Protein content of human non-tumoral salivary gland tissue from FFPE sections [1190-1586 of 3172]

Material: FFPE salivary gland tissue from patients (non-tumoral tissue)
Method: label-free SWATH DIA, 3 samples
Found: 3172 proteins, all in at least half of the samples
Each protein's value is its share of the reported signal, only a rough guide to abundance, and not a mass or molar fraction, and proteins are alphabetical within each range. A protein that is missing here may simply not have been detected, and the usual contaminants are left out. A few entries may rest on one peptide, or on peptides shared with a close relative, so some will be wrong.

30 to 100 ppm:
ABCF1
ABHD16A
ACADSB
ACBD3
ACSM1
ACSS1
ACSS3
AHCYL1
AKAP12
ALDH1L2
AMPD2
ANXA4
AP2A1
AP2A2
AP3B1
AP3S1
API5
ARL8B
ARPC2
ATAD3A
ATG3
ATP13A1
ATP1B3
ATP2A3
ATP6V1F
ATP6V1H
BASP1
BCAM
BDH2
BPNT2
BROX
BST1
CAB39
CACYBP
CADM1
CALD1
CALU
CAMK2D
CAP2
CARS1
CBR4
CCDC6
CD63
CDC37
CFD
CFH
CHID1
CISD1
CKAP4
CKAP5
CLTB
CNN1
CNN3
COG6
COPS4
COPS7A
COPS8
CORO1C
COX5B
CPOX
CPSF7
CRIP2
CSNK2A1
CTPS1
CUL5
CYRIB
DAD1
DBT
DCTN1
DCTPP1
DDRGK1
DDX1
DDX39B
DDX5
DIS3
DLD
DNAJB2
DNASE2
DNM2
DRG1
DTD1
DYNC1LI2
DYNLRB1
ECHDC1
ECHDC2
EFHD2
EFTUD2
EHD4
EIF2AK2
EIF2S3
EIF3I
EIF3L
ELANE
EMC1
EMILIN1
ENTPD1
EPB41L1
EPB41L2
ERMP1
ERP44
ESYT2
ETFDH
EXOSC4
F13A1
FAM174A
FAP
FBLN5
FBN1
FCGBP
FDXR
FHL1
FKBP5
FLNC
FN1
FTH1
FTL
FUBP1
GALM
GALNT6
GATD1
GATD3
GCN1
GFM1
GGCT
GGT5
GLA
GLUL
GNAI2
GNB1
GNS
GOLGB1
GORASP2
GPNMB
GPX4
GSDMD
GSR
GSTM5
GSTZ1
GUSB
GYS1
H1-4
HBG1
HBG2
HCFC1
HDAC1
HIBADH
HLA-A
HNRNPDL
HNRNPF
HNRNPH1
HNRNPL
HPGD
HSD17B11
HSD17B12
HSPG2
HSPH1
IARS1
ICAM1
ICAM3
IDE
IDH1
IGHG4
IGKV1-27
IMPDH2
IPO4
IRGQ
ISG15
ISOC2
IST1
ITGA6
ITGB1
JPT2
KIF5B
KNG1
KYAT3
LAIR2
LANCL1
LIMA1
LMCD1
LPA
LPCAT2
LRP1
LRRFIP1
MAP2K6
MATR3
MCM3
MDP1
MECP2
MFSD10
MGP
MMP9
MMUT
MOGS
MRI1
MRPL4
MTPN
MUC2
MVD
MYADM
MYEF2
MYG1
MYH10
MYH11
MYO1C
MYO1D
MYOF
NAGA
NAGLU
NAP1L4
NCEH1
NDUFB3
NDUFB6
NDUFV2
NES
NHERF2
NIBAN1
NIBAN2
NIPSNAP3A
NQO1
NT5C
NTPCR
NUDT4
OPA1
OS9
OSBP
P0DOX7 – Immunoglobulin kappa light chain
P4HA1
PAFAH1B1
PAICS
PALLD
PAPSS1
PCYT1A
PDCD10
PDCD6
PLAA
PLEKHO2
PLIN3
PLOD1
PLPP3
PLTP
PLXNB2
PMM2
POGLUT3
POLR2B
POLR2H
PON2
PPM1G
PPME1
PPP1CA
PPP5C
PREP
PRP4K
PRPF8
PRPSAP1
PRPSAP2
PRTN3
PSMC4
PSMD13
PSME3
PTGES2
PTGFRN
PTGR1
PTPN11
PTX3
PYCARD
QPRT
QTRT1
RAB6A
RAB8B
RAP2B
RDH11
RECQL
RETSAT
RHEB
RHOT2
RPA1
RPL18A
RPL37A
RPS2
RPS27
RPS4Y1
RSU1
RUSF1
S100A10
S100B
S100P
SAA4
SCAMP3
SCP2
SCRN1
SDHA
SEPHS2
SERPINA4
SF3B2
SGSM3
SH3GL1
SHMT2
SIAE
SKP1
SLC1A5
SLC25A4
SLIRP
SMARCA2
SMARCB1
SNRNP200
SNRPA1
SNX12
SNX6
SORBS2
SORD
SPTA1
SQOR
SRP9
SRSF11
SRSF6
SRSF9
ST14
STAT3
STAT5A
STIM1
SUCLG1
SUMF2
SYNM
SYTL1
TAP2
TARDBP
TBC1D9B
TBL2
TES
THEM6
TKFC
TMED2
TMED5
TMEM263
TMX4
TNC
TP53I3
TPM1
TPM4
TSG101
TSPO
TST
TUBB3
TXN
TXNDC17
TXNL1
U2AF2
UBA5
UBA6
UBE2D2
UBR4
UPF1
USP10
VAMP8
VAPB
VASP
VBP1
VPS51
VWA5A
WARS1
WLS
XPO1
YBX1
ZC3H15
ZC3HAV1
ZCCHC8

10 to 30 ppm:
AHSA1
CISD2
CPSF4
DHCR7
GNA13
HDGFL3
IGHG3
ITPR3
KDSR
KGD4
KHDRBS1
LIMS1
ME2
MGMT
MIA3
MRC2
NFKB1
PAK1
PAXX
PMPCA
PSMD12
RDH14
SEC61G
STAU1
STRIP2
SULT1A1
TRAM1
TRMT10C
UBE2I
XDH
YBX3